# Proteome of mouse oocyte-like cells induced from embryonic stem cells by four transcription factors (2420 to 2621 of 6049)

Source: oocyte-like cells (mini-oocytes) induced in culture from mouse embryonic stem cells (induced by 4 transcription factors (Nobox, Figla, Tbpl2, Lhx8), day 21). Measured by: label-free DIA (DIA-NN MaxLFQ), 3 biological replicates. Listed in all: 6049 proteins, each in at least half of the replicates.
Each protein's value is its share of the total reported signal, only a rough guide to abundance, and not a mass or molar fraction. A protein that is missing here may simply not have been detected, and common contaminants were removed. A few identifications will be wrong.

symbol	description	amount (ppm)	detected in
Arfrp1	ADP-ribosylation factor-related protein 1	30	3/3
Ythdc1	YTH domain-containing protein 1	30	3/3
Taok1	Serine/threonine-protein kinase TAO1	30	3/3
Angel1	Protein angel homolog 1	30	3/3
Ash2l	Set1/Ash2 histone methyltransferase complex subunit ASH2	30	3/3
Mroh1	Maestro heat-like repeat-containing protein family member 1	30	3/3
Lpcat3	Lysophospholipid acyltransferase 5	30	3/3
Sdf4	45 kDa calcium-binding protein	30	3/3
Cyct	Cytochrome c, testis-specific	30	3/3
Tatdn1	Deoxyribonuclease TATDN1	30	3/3
Cox7a2	Cytochrome c oxidase subunit 7A2, mitochondrial	30	3/3
Tpd52l2	Tumor protein D54	30	3/3
Cgnl1	Cingulin-like protein 1	30	3/3
Ptp4a2	Protein tyrosine phosphatase type IVA 2	30	3/3
Atp5mf	ATP synthase F(0) complex subunit f, mitochondrial	30	3/3
Kbtbd2	Kelch repeat and BTB domain-containing protein 2	30	3/3
Pdlim2	PDZ and LIM domain protein 2	30	3/3
Dctpp1	dCTP pyrophosphatase 1	30	3/3
Phykpl	5-phosphohydroxy-L-lysine phospho-lyase	30	3/3
Naxe	NAD(P)H-hydrate epimerase	30	2/3
Uevld	Ubiquitin-conjugating enzyme E2 variant 3	30	3/3
Abcb8	Mitochondrial potassium channel ATP-binding subunit	30	3/3
Pusl1	tRNA pseudouridine synthase-like 1	30	3/3
Ndufaf7	Protein arginine methyltransferase NDUFAF7, mitochondrial	30	3/3
Smpd1	Sphingomyelin phosphodiesterase	30	3/3
Tsc2	Tuberin	30	3/3
Ppme1	Protein phosphatase methylesterase 1	30	3/3
Vps39	Vam6/Vps39-like protein	30	3/3
Tbl2	Transducin beta-like protein 2	30	3/3
Cluh	Clustered mitochondria protein homolog	30	3/3
Psmg2	Proteasome assembly chaperone 2	30	3/3
Klhl8	Kelch-like protein 8	30	3/3
Slc9a8	Sodium/hydrogen exchanger 8	30	3/3
Myh14	Myosin-14	30	3/3
Acadvl	Very long-chain specific acyl-CoA dehydrogenase, mitochondrial	30	3/3
Dpm1	Dolichol-phosphate mannosyltransferase subunit 1	30	3/3
Cpsf7	Cleavage and polyadenylation specificity factor subunit 7	30	3/3
Ppox	Protoporphyrinogen oxidase	30	3/3
Mvb12a	Multivesicular body subunit 12A	29	3/3
Dnajb12	DnaJ homolog subfamily B member 12	29	3/3
Gyg1	Glycogenin-1	29	3/3
Stx12	Syntaxin-12	29	3/3
Etnk1	Ethanolamine kinase 1	29	3/3
Dgkk	Diacylglycerol kinase	29	3/3
Nudcd3	NudC domain-containing protein 3	29	3/3
Spcs2	Signal peptidase complex subunit 2	29	3/3
Stxbp6	Syntaxin-binding protein 6	29	3/3
Cdkn2aip	CDKN2A-interacting protein	29	3/3
Eloa	Elongin-A	29	3/3
Rint1	RAD50-interacting protein 1	29	3/3
Fbxw22	F-box and WD-40 domain protein 22	29	3/3
Zfp512b	Zinc finger protein 512B	29	3/3
Mtr	Methionine synthase	29	3/3
Prim1	DNA primase small subunit	29	3/3
Atp5po	ATP synthase peripheral stalk subunit OSCP, mitochondrial	29	3/3
Abhd6	Monoacylglycerol lipase ABHD6	29	3/3
Aprt	Adenine phosphoribosyltransferase	29	3/3
Wwc2	Protein WWC2	29	3/3
Clasp1	CLIP-associating protein 1	29	3/3
Adprs	ADP-ribosylhydrolase ARH3	29	3/3
Dock11	Dedicator of cytokinesis protein 11	29	3/3
Eif2b2	Translation initiation factor eIF2B subunit beta	29	3/3
Rdh11	Retinol dehydrogenase 11	29	3/3
Casp9	Caspase-9	29	3/3
Nifk	MKI67 FHA domain-interacting nucleolar phosphoprotein	29	3/3
Strbp	Spermatid perinuclear RNA-binding protein	29	3/3
Bdh1	D-beta-hydroxybutyrate dehydrogenase, mitochondrial	29	3/3
Bach2	Transcription regulator protein BACH2	29	3/3
Nsun6	tRNA (cytosine(72)-C(5))-methyltransferase NSUN6	29	3/3
Lpin2	Phosphatidate phosphatase LPIN2	29	3/3
Map3k5	mitogen-activated protein kinase kinase kinase	29	3/3
Larp7	La-related protein 7	29	3/3
Atp5me	ATP synthase F(0) complex subunit e, mitochondrial	29	3/3
Gna13	Guanine nucleotide-binding protein subunit alpha-13	29	3/3
Set	Protein SET	29	3/3
Eri3	ERI1 exoribonuclease 3	29	3/3
Czib	CXXC motif containing zinc binding protein	29	3/3
Ppp3r1	Calcineurin subunit B type 1	29	3/3
Card9	Caspase recruitment domain-containing protein 9	29	3/3
Hs1bp3	HCLS1-binding protein 3	28	3/3
Imp4	U3 small nucleolar ribonucleoprotein protein IMP4	28	2/3
Ndufb4	NADH dehydrogenase [ubiquinone] 1 beta subcomplex subunit 4	28	3/3
Smg1	Serine/threonine-protein kinase SMG1	28	3/3
Ifitm3	Interferon-induced transmembrane protein 3	28	3/3
Osgep	tRNA N6-adenosine threonylcarbamoyltransferase	28	3/3
Ubtf	Nucleolar transcription factor 1	28	3/3
Pnpo	Pyridoxine-5'-phosphate oxidase	28	3/3
Shroom2	Protein Shroom2	28	3/3
Atp8a1	Phospholipid-transporting ATPase IA	28	3/3
Stat1	Signal transducer and activator of transcription	28	3/3
Arl5a	ADP-ribosylation factor-like protein 5A	28	3/3
Fabp5	Fatty acid-binding protein 5	28	3/3
Hacd3	Very-long-chain (3R)-3-hydroxyacyl-CoA dehydratase 3	28	3/3
Gfus	GDP-L-fucose synthase	28	3/3
Srbd1	S1 RNA-binding domain-containing protein 1	28	3/3
Tsga10	Testis-specific gene 10 protein	28	3/3
Nup54	Nuclear pore complex protein Nup54	28	3/3
Bphl	Serine hydrolase BPHL	28	3/3
Tram1	Translocating chain-associated membrane protein 1	28	3/3
Pou2f2	POU domain, class 2, transcription factor 2	28	3/3
Grb10	Growth factor receptor-bound protein 10	28	3/3
Elobl	Elongin B-like	28	3/3
Med22	Mediator of RNA polymerase II transcription subunit 22	28	3/3
Aars2	Alanine--tRNA ligase, mitochondrial	28	3/3
Arhgap42	Rho GTPase-activating protein 42	28	3/3
Nemp1	Nuclear envelope integral membrane protein 1	28	3/3
Vps26b	Vacuolar protein sorting-associated protein 26B	28	3/3
Vars2	Valine--tRNA ligase, mitochondrial	28	3/3
Kifap3	Kinesin-associated protein 3	28	3/3
Nek7	Serine/threonine-protein kinase Nek7	28	3/3
Abl2	Tyrosine-protein kinase	28	3/3
Slc25a1	Tricarboxylate transport protein, mitochondrial	28	3/3
Nelfb	Negative elongation factor B	28	3/3
Minpp1	Multiple inositol polyphosphate phosphatase 1	28	3/3
Erh	Enhancer of rudimentary homolog	28	3/3
Trmt11	tRNA (guanine(10)-N(2))-methyltransferase TRMT11	28	3/3
Txnrd2	thioredoxin-disulfide reductase (NADPH)	28	3/3
Gtf2f2	General transcription factor IIF subunit 2	28	3/3
Ngef	Ephexin-1	28	3/3
Pdxk	Pyridoxal kinase	28	3/3
Psmb3	Proteasome subunit beta type-3	28	3/3
Rock2	Rho-associated protein kinase 2	28	3/3
Mapk3	Mitogen-activated protein kinase 3	28	3/3
Erich5	Glutamate-rich protein 5	28	3/3
Grpel2	GrpE protein homolog 2, mitochondrial	27	3/3
Ylpm1	YLP motif-containing protein 1	27	3/3
Tbl3	Transducin beta-like protein 3	27	3/3
Bzw1	eIF5-mimic protein 2	27	3/3
Faf2	FAS-associated factor 2	27	3/3
Tiprl	TIP41-like protein	27	3/3
Idh2	Isocitrate dehydrogenase [NADP], mitochondrial	27	3/3
Kpna7	Importin subunit alpha-8	27	3/3
Nbn	Nibrin	27	3/3
Iscu	Iron-sulfur cluster assembly enzyme ISCU	27	3/3
Cpne1	Copine-1	27	3/3
Atp6v1e1	V-type proton ATPase subunit E 1	27	3/3
Wdtc1	WD and tetratricopeptide repeats protein 1	27	3/3
Dus2	tRNA-dihydrouridine(20) synthase [NAD(P)+]-like	27	3/3
Ctsa	Lysosomal protective protein	27	3/3
Cryzl1	Quinone oxidoreductase-like protein 1	27	3/3
Paqr3	Progestin and adipoQ receptor family member 3	27	3/3
Stx18	Syntaxin-18	27	3/3
Trappc10	Trafficking protein particle complex subunit 10	27	3/3
Itgb1	Integrin beta-1	27	3/3
Rbpms2	RNA binding protein with multiple splicing 2	27	3/3
Wdr7	WD repeat-containing protein 7	27	3/3
Kif1b	Kinesin-like protein KIF1B	27	3/3
Abcf2	ATP-binding cassette sub-family F member 2	27	3/3
Bag6	Large proline-rich protein BAG6	27	3/3
Ube4a	Ubiquitin conjugation factor E4	27	3/3
Tnrc6c	Trinucleotide repeat-containing gene 6C protein	27	3/3
Gga3	ADP-ribosylation factor-binding protein GGA3	27	3/3
Gnai3	Guanine nucleotide-binding protein G(i) subunit alpha-3	27	2/3
Pi4ka	Phosphatidylinositol 4-kinase alpha	27	3/3
Cd55	Complement decay-accelerating factor, GPI-anchored	27	3/3
Hnrnpab	Heterogeneous nuclear ribonucleoprotein A/B	27	3/3
Zar1	Zygote arrest protein 1	27	3/3
Usp24	Ubiquitin carboxyl-terminal hydrolase 24	27	3/3
Pgap1	GPI inositol-deacylase	27	3/3
Snrnp40	U5 small nuclear ribonucleoprotein 40 kDa protein	27	3/3
Kif16b	Kinesin-like protein KIF16B	27	3/3
Pip5k1c	Phosphatidylinositol 4-phosphate 5-kinase type-1 gamma	27	3/3
Psmg1	Proteasome assembly chaperone 1	27	3/3
Upf3b	UPF3 regulator of nonsense transcripts homolog B (yeast)	27	3/3
Tcirg1	V-type proton ATPase subunit a	27	3/3
Vrtn	Vertnin	26	3/3
Trim25	E3 ubiquitin/ISG15 ligase TRIM25	26	3/3
Rbm27	RNA-binding protein 27	26	3/3
Enoph1	Enolase-phosphatase E1	26	3/3
Dip2b	Disco-interacting protein 2 homolog B	26	3/3
Dlgap5	Disks large-associated protein 5	26	3/3
Ddx18	ATP-dependent RNA helicase DDX18	26	3/3
Pakap	PALM2-AKAP2 fusion protein	26	3/3
Slc12a9	Solute carrier family 12 member 9	26	3/3
Ift22	Intraflagellar transport protein 22 homolog	26	3/3
Vcpip1	Deubiquitinating protein VCPIP1	26	3/3
Ctsz	Cathepsin Z	26	3/3
Cdc27	Cell division cycle protein 27 homolog	26	3/3
Iqgap2	Ras GTPase-activating-like protein IQGAP2	26	3/3
Abt1	Activator of basal transcription 1	26	3/3
Mrpl1	Large ribosomal subunit protein uL1m	26	3/3
Crnkl1	Crooked neck-like protein 1	26	3/3
Asz1	Ankyrin repeat, SAM and basic leucine zipper domain-containing protein 1	26	3/3
Elp3	Elongator complex protein 3	26	3/3
Mlst8	Target of rapamycin complex subunit LST8	26	3/3
Gtse1	G2 and S phase-expressed protein 1	26	3/3
Mgat5	Alpha-1,6-mannosylglycoprotein 6-beta-N-acetylglucosaminyltransferase A	26	3/3
Vps9d1	VPS9 domain-containing protein 1	26	3/3
Pde12	2',5'-phosphodiesterase 12	26	3/3
Mrpl3	Large ribosomal subunit protein uL3m	26	3/3
Srpk1	SRSF protein kinase 1	26	3/3
Atxn2l	Ataxin-2-like protein	26	3/3
Fbxo30	F-box only protein 30	26	3/3
Sgsm3	Small G protein signaling modulator 3	26	3/3
Ccdc85c	Coiled-coil domain-containing protein 85C	26	3/3
Haus5	HAUS augmin-like complex subunit 5	26	3/3
Limk2	LIM domain kinase 2	26	3/3
Vps50	Syndetin	26	3/3
Heatr3	HEAT repeat-containing protein 3	26	3/3
Prmt9	Protein arginine N-methyltransferase 9	26	3/3
Pmvk	Phosphomevalonate kinase	26	3/3
Dlg2	Disks large homolog 2	26	3/3